== Proteome of the human colorectal adenoma cell line S/RG/C2 (rows 1–251 of 6780) ==

S/RG/C2 is a cell line derived from a human colorectal adenoma. The cells were grown in medium with fetal bovine serum, hydrocortisone and insulin. Whole-cell lysate was analysed.

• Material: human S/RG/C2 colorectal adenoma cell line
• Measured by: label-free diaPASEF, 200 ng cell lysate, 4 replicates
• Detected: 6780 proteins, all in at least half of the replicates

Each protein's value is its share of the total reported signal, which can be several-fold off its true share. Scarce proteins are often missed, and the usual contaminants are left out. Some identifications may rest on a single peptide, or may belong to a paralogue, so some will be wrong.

• H2BC26 (Histone H2B type 3-B) — 0.81%
• LGALS3 (Galectin-3) — 0.75%
• H2AC21 (Histone H2A type 2-B) — 0.73%
• ACTB (Actin, cytoplasmic 1) — 0.66%
• ATP1A1 (Sodium/potassium-transporting ATPase subunit alpha-1) — 0.64%
• COX5B (Cytochrome c oxidase subunit 5B, mitochondrial) — 0.63%
• CKMT1A (Creatine kinase U-type, mitochondrial) — 0.55%
• KRT8 (Keratin, type II cytoskeletal 8) — 0.54%
• H1-4 (Histone H1.4) — 0.54%
• COX7C (Cytochrome c oxidase subunit 7C, mitochondrial) — 0.5%
• KRT19 (Keratin, type I cytoskeletal 19) — 0.47%
• LGALS3BP (Galectin-3-binding protein) — 0.47%
• COX5A (Cytochrome c oxidase subunit 5A, mitochondrial) — 0.43%
• GPA33 (Cell surface A33 antigen) — 0.43%
• HSPE1 (10 kDa heat shock protein, mitochondrial) — 0.41%
• PRKCSH (Glucosidase 2 subunit beta) — 0.41%
• PDLIM1 (PDZ and LIM domain protein 1) — 0.39%
• PGRMC1 (Membrane-associated progesterone receptor component 1) — 0.38%
• S100P (Protein S100-P) — 0.37%
• PDIA3 (Protein disulfide-isomerase A3) — 0.36%
• MYL6 (Myosin light polypeptide 6) — 0.36%
• S100A11 (Protein S100-A11) — 0.35%
• EEF1A1 (Elongation factor 1-alpha 1) — 0.34%
• P4HB (protein disulfide-isomerase) — 0.34%
• HSPA9 (Stress-70 protein, mitochondrial) — 0.33%
• BANF1 (Barrier-to-autointegration factor) — 0.33%
• TIMM13 (Mitochondrial import inner membrane translocase subunit Tim13) — 0.33%
• ATP5F1D (ATP synthase F(1) complex subunit delta, mitochondrial) — 0.32%
• AGR2 (Anterior gradient protein 2 homolog) — 0.32%
• S100A6 (Protein S100-A6) — 0.31%
• LAMP2 (Lysosome-associated membrane glycoprotein 2) — 0.31%
• MDH2 (Malate dehydrogenase, mitochondrial) — 0.31%
• TPM4 (Tropomyosin alpha-4 chain) — 0.3%
• ANP32A (Acidic leucine-rich nuclear phosphoprotein 32 family member A) — 0.3%
• HINT1 (Adenosine 5'-monophosphoramidase HINT1) — 0.29%
• SCARB2 (Lysosome membrane protein 2) — 0.29%
• ANXA2 (Annexin A2) — 0.28%
• TPM3 (Tropomyosin alpha-3 chain) — 0.28%
• DBI (Acyl-CoA-binding protein) — 0.28%
• RCN1 (Reticulocalbin-1) — 0.27%
• KRT18 (Keratin, type I cytoskeletal 18) — 0.27%
• CANX (Calnexin) — 0.26%
• PPIA (Peptidyl-prolyl cis-trans isomerase A) — 0.26%
• CMPK1 (UMP-CMP kinase) — 0.26%
• OLFM4 (Olfactomedin-4) — 0.26%
• PSAP (Prosaposin) — 0.25%
• LASP1 (LIM and SH3 domain protein 1) — 0.25%
• GAPDH (Glyceraldehyde-3-phosphate dehydrogenase) — 0.25%
• ST13 (Hsc70-interacting protein) — 0.25%
• PRDX4 (Peroxiredoxin-4) — 0.25%
• CLIC1 (Chloride intracellular channel protein 1) — 0.25%
• RPLP2 (Large ribosomal subunit protein P2) — 0.24%
• SCP2 (Sterol carrier protein 2) — 0.24%
• RAB10 (Ras-related protein Rab-10) — 0.24%
• COX6B1 (Cytochrome c oxidase subunit 6B1) — 0.24%
• HSPA1A (Heat shock 70 kDa protein 1A) — 0.23%
• TUBB4B (Tubulin beta-4B chain) — 0.23%
• ALDH2 (Aldehyde dehydrogenase, mitochondrial) — 0.23%
• RPS8 (Small ribosomal subunit protein eS8) — 0.22%
• TFF3 (Trefoil factor 3) — 0.22%
• CYB5B (Cytochrome b5 type B) — 0.22%
• SSR1 (Translocon-associated protein subunit alpha) — 0.22%
• CALM1/CALM2/CALM3 (Calmodulin-1) — 0.21%
• TPI1 (Triosephosphate isomerase) — 0.21%
• H2BC12/H2BC12L/H2BC5/… (Histone H2B type 1-K) — 0.21%
• PRDX5 (Peroxiredoxin-5, mitochondrial) — 0.21%
• SRI (Sorcin) — 0.21%
• PKM (Pyruvate kinase PKM) — 0.21%
• PPA2 (Inorganic pyrophosphatase 2, mitochondrial) — 0.2%
• HEXB (Beta-hexosaminidase subunit beta) — 0.2%
• TPM1 (Tropomyosin alpha-1 chain) — 0.2%
• HSPD1 (60 kDa heat shock protein, mitochondrial) — 0.2%
• COX7A2 (Cytochrome c oxidase subunit 7A2, mitochondrial) — 0.2%
• HNRNPK (Heterogeneous nuclear ribonucleoprotein K) — 0.2%
• MLEC (Malectin) — 0.2%
• S100A10 (Protein S100-A10) — 0.2%
• ATP5PF (ATP synthase peripheral stalk subunit F6, mitochondrial) — 0.19%
• HNRNPAB (Heterogeneous nuclear ribonucleoprotein A/B) — 0.19%
• H1-5 (Histone H1.5) — 0.19%
• PSME1 (Proteasome activator complex subunit 1) — 0.19%
• CD44 (CD44 antigen) — 0.19%
• SELENBP1 (Methanethiol oxidase) — 0.19%
• CES2 (Cocaine esterase) — 0.19%
• RPS9 (Small ribosomal subunit protein uS4) — 0.19%
• SLC12A2 (Solute carrier family 12 member 2) — 0.18%
• CEACAM5 (Cell adhesion molecule CEACAM5) — 0.18%
• MUC13 (Mucin-13) — 0.18%
• HSPA5 (Endoplasmic reticulum chaperone BiP) — 0.18%
• CLTA (Clathrin light chain A) — 0.18%
• ATP5PD (ATP synthase peripheral stalk subunit d, mitochondrial) — 0.18%
• VDAC1 (Non-selective voltage-gated ion channel VDAC1) — 0.18%
• TXN (Thioredoxin) — 0.18%
• NHERF1 (Na(+)/H(+) exchange regulatory cofactor NHE-RF1) — 0.18%
• SRSF3 (Serine/arginine-rich splicing factor 3) — 0.18%
• ATP1B1 (Sodium/potassium-transporting ATPase subunit beta-1) — 0.17%
• TAGLN2 (Transgelin-2) — 0.17%
• PFN1 (Profilin-1) — 0.17%
• SLC25A5 (ADP/ATP translocase 2) — 0.17%
• STIP1 (Stress-induced-phosphoprotein 1) — 0.17%
• ATP5F1A (ATP synthase F(1) complex subunit alpha, mitochondrial) — 0.17%
• DDT (D-dopachrome decarboxylase) — 0.17%
• TXNDC12 (Thioredoxin domain-containing protein 12) — 0.17%
• YWHAE (14-3-3 protein epsilon) — 0.16%
• RPS3 (Small ribosomal subunit protein uS3) — 0.16%
• SDC1 (Syndecan-1) — 0.16%
• YWHAZ (14-3-3 protein zeta/delta) — 0.16%
• AHNAK (Neuroblast differentiation-associated protein AHNAK) — 0.16%
• PTMA (Prothymosin alpha) — 0.15%
• H4C1 (Histone H4) — 0.15%
• YWHAB (14-3-3 protein beta/alpha) — 0.15%
• PAFAH1B2 (Platelet-activating factor acetylhydrolase IB subunit alpha2) — 0.15%
• CALR (Calreticulin) — 0.15%
• ITGA6 (Integrin alpha-6) — 0.15%
• HLA-A (HLA class I histocompatibility antigen, A alpha chain) — 0.15%
• KHSRP (Far upstream element-binding protein 2) — 0.15%
• CAST (Calpastatin) — 0.15%
• DCTPP1 (dCTP pyrophosphatase 1) — 0.15%
• FUBP1 (Far upstream element-binding protein 1) — 0.15%
• PPIB (Peptidyl-prolyl cis-trans isomerase B) — 0.14%
• ITGB1 (Integrin beta-1) — 0.14%
• RNASET2 (Ribonuclease T2) — 0.14%
• ACTN4 (Alpha-actinin-4) — 0.14%
• ENO1 (Alpha-enolase) — 0.14%
• LMNA (Prelamin-A/C) — 0.14%
• SH3BGRL (Adapter SH3BGRL) — 0.14%
• S100A14 (Protein S100-A14) — 0.14%
• HNRNPA2B1 (Heterogeneous nuclear ribonucleoproteins A2/B1) — 0.14%
• BCAP31 (B-cell receptor-associated protein 31) — 0.14%
• MARCKS (Myristoylated alanine-rich C-kinase substrate) — 0.14%
• HSPA6 (Heat shock 70 kDa protein 6) — 0.14%
• GOLM2 (Protein GOLM2) — 0.14%
• KRT20 (Keratin, type I cytoskeletal 20) — 0.14%
• MIF (Macrophage migration inhibitory factor) — 0.14%
• CLTB (Clathrin light chain B) — 0.14%
• ALDH1B1 (Aldehyde dehydrogenase X, mitochondrial) — 0.14%
• LMNB1 (Lamin-B1) — 0.14%
• CYCS (Cytochrome c) — 0.14%
• SDHB (Succinate dehydrogenase [ubiquinone] iron-sulfur subunit, mitochondrial) — 0.14%
• HSP90B1 (Endoplasmin) — 0.14%
• DPEP1 (Dipeptidase 1) — 0.13%
• HDGF (Hepatoma-derived growth factor) — 0.13%
• GOT2 (Aspartate aminotransferase, mitochondrial) — 0.13%
• NUCKS1 (Nuclear ubiquitous casein and cyclin-dependent kinase substrate 1) — 0.13%
• RPS21 (Small ribosomal subunit protein eS21) — 0.13%
• CALU (Calumenin) — 0.13%
• CYB5A (Cytochrome b5) — 0.13%
• PGK1 (Phosphoglycerate kinase 1) — 0.13%
• NMES1 (Normal mucosa of esophagus-specific gene 1 protein) — 0.13%
• RAD23B (UV excision repair protein RAD23 homolog B) — 0.13%
• RTN4 (Reticulon-4) — 0.13%
• UQCRB (Cytochrome b-c1 complex subunit 7) — 0.13%
• COX4I1 (Cytochrome c oxidase subunit 4 isoform 1, mitochondrial) — 0.13%
• PGRMC2 (Membrane-associated progesterone receptor component 2) — 0.13%
• UQCRFS1 (Cytochrome b-c1 complex subunit Rieske, mitochondrial) — 0.12%
• ATP5F1B (ATP synthase F(1) complex subunit beta, mitochondrial) — 0.12%
• FKBP1A (Peptidyl-prolyl cis-trans isomerase FKBP1A) — 0.12%
• NUCB1 (Nucleobindin-1) — 0.12%
• NDUFV2 (NADH dehydrogenase [ubiquinone] flavoprotein 2, mitochondrial) — 0.12%
• ERP29 (Endoplasmic reticulum resident protein 29) — 0.12%
• RPS18 (Small ribosomal subunit protein uS13) — 0.12%
• EIF4B (Eukaryotic translation initiation factor 4B) — 0.12%
• SRSF6 (Serine/arginine-rich splicing factor 6) — 0.12%
• SF3B2 (Splicing factor 3B subunit 2) — 0.12%
• ITGB4 (Integrin beta-4) — 0.12%
• AK3 (GTP:AMP phosphotransferase AK3, mitochondrial) — 0.12%
• BSG (Basigin) — 0.12%
• PRDX6 (Peroxiredoxin-6) — 0.12%
• VSNL1 (Visinin-like protein 1) — 0.11%
• CDH17 (Cadherin-17) — 0.11%
• RPS12 (Small ribosomal subunit protein eS12) — 0.11%
• UBE2I (SUMO-conjugating enzyme UBC9) — 0.11%
• COA6 (Cytochrome c oxidase assembly factor 6 homolog) — 0.11%
• RAB11B (Ras-related protein Rab-11B) — 0.11%
• CSTF2 (Cleavage stimulation factor subunit 2) — 0.11%
• RPLP1 (Large ribosomal subunit protein P1) — 0.11%
• ATP5ME (ATP synthase F(0) complex subunit e, mitochondrial) — 0.11%
• UFM1 (Ubiquitin-fold modifier 1) — 0.11%
• RANBP1 (Ran-specific GTPase-activating protein) — 0.11%
• AK2 (Adenylate kinase 2, mitochondrial) — 0.11%
• RPL27A (Large ribosomal subunit protein uL15) — 0.11%
• PDIA4 (Protein disulfide-isomerase A4) — 0.11%
• IDH2 (Isocitrate dehydrogenase [NADP], mitochondrial) — 0.11%
• SRSF1 (Serine/arginine-rich splicing factor 1) — 0.11%
• MYL12B/MYL12A (Myosin regulatory light chain 12B) — 0.11%
• SLC1A5 (Neutral amino acid transporter B(0)) — 0.11%
• EEF1B2 (Elongation factor 1-beta) — 0.11%
• SAFB (Scaffold attachment factor B1) — 0.11%
• FABP1 (Fatty acid-binding protein, liver) — 0.1%
• HNRNPDL (Heterogeneous nuclear ribonucleoprotein D-like) — 0.1%
• RPS27A (Ubiquitin-ribosomal protein eS31 fusion protein) — 0.1%
• CTTN (Src substrate cortactin) — 0.1%
• TPD52L2 (Tumor protein D54) — 0.1%
• ALDOA (Fructose-bisphosphate aldolase A) — 0.1%
• PTMS (Parathymosin) — 0.1%
• RPS28 (Small ribosomal subunit protein eS28) — 0.1%
• DNASE2 (Deoxyribonuclease-2-alpha) — 0.1%
• POF1B (Protein POF1B) — 0.1%
• PRDX3 (Thioredoxin-dependent peroxide reductase, mitochondrial) — 0.1%
• NPM1 (Nucleophosmin) — 0.098%
• GANAB (Neutral alpha-glucosidase AB) — 0.098%
• HNRNPD (Heterogeneous nuclear ribonucleoprotein D0) — 0.098%
• PPP1R1B (Protein phosphatase 1 regulatory subunit 1B) — 0.097%
• NQO1 (NAD(P)H dehydrogenase [quinone] 1) — 0.097%
• SKP1 (S-phase kinase-associated protein 1) — 0.096%
• HSPA8 (Heat shock protein family A (Hsp70) member 8) — 0.095%
• RPSA (Small ribosomal subunit protein uS2) — 0.095%
• GRPEL1 (GrpE protein homolog 1, mitochondrial) — 0.095%
• MYL3 (Myosin light chain 3) — 0.095%
• GPI (Glucose-6-phosphate isomerase) — 0.094%
• LDHA (L-lactate dehydrogenase A chain) — 0.092%
• PAFAH1B3 (Platelet-activating factor acetylhydrolase IB subunit alpha1) — 0.092%
• NDUFA8 (NADH dehydrogenase [ubiquinone] 1 alpha subcomplex subunit 8) — 0.092%
• APOBR (Apolipoprotein B receptor) — 0.092%
• UQCRH (Cytochrome b-c1 complex subunit 6, mitochondrial) — 0.09%
• YWHAQ (14-3-3 protein theta) — 0.09%
• FLNB (Filamin-B) — 0.089%
• GOLIM4 (Golgi integral membrane protein 4) — 0.089%
• NDUFS8 (NADH dehydrogenase [ubiquinone] iron-sulfur protein 8, mitochondrial) — 0.089%
• LGALS4 (Galectin-4) — 0.089%
• CDH1 (Cadherin-1) — 0.088%
• SFPQ (Splicing factor, proline- and glutamine-rich) — 0.088%
• MYL6B (Myosin light chain 6B) — 0.087%
• EFHD2 (EF-hand domain-containing protein D2) — 0.087%
• ETFB (Electron transfer flavoprotein subunit beta) — 0.087%
• SPTAN1 (Spectrin alpha chain, non-erythrocytic 1) — 0.087%
• RPL26 (Large ribosomal subunit protein uL24) — 0.087%
• CSTF2T (Cleavage stimulation factor subunit 2 tau variant) — 0.087%
• MRPL50 (Large ribosomal subunit protein mL50) — 0.086%
• TUBB (Tubulin beta chain) — 0.086%
• MRPL12 (Large ribosomal subunit protein bL12m) — 0.086%
• LDHB (L-lactate dehydrogenase B chain) — 0.085%
• PRDX2 (Peroxiredoxin-2) — 0.085%
• CUTA (Protein CutA) — 0.085%
• SMAGP (Small cell adhesion glycoprotein) — 0.085%
• LAD1 (Ladinin-1) — 0.085%
• PDCD5 (Programmed cell death protein 5) — 0.085%
• TAF15 (TATA-binding protein-associated factor 2N) — 0.085%
• CTSS (Cathepsin S) — 0.084%
• TSPAN3 (Tetraspanin-3) — 0.084%
• CLDN3 (Claudin-3) — 0.083%
• TIMM8A (Mitochondrial import inner membrane translocase subunit Tim8 A) — 0.083%
• EZR (Ezrin) — 0.083%
• NDUFA3 (NADH dehydrogenase [ubiquinone] 1 alpha subcomplex subunit 3) — 0.083%
• DLD (Dihydrolipoyl dehydrogenase, mitochondrial) — 0.083%
• ACP1 (Low molecular weight phosphotyrosine protein phosphatase) — 0.083%
• NDUFA2 (NADH dehydrogenase [ubiquinone] 1 alpha subcomplex subunit 2) — 0.083%
• TPD52 (Tumor protein D52) — 0.083%
• RPL6 (Large ribosomal subunit protein eL6) — 0.083%
• H2AZ1/H2AZ2 (Histone H2A.Z) — 0.082%
• AKAP7 (A-kinase anchor protein 7 isoforms alpha and beta) — 0.082%
• PHB1 (Prohibitin 1) — 0.082%

Intestinal epithelial markers rank high, including the A33 antigen (GPA33), olfactomedin-4, AGR2, S100P and keratins 8, 19 and 18. Mitochondrial creatine kinase and cytochrome c oxidase subunits are also among the most abundant proteins.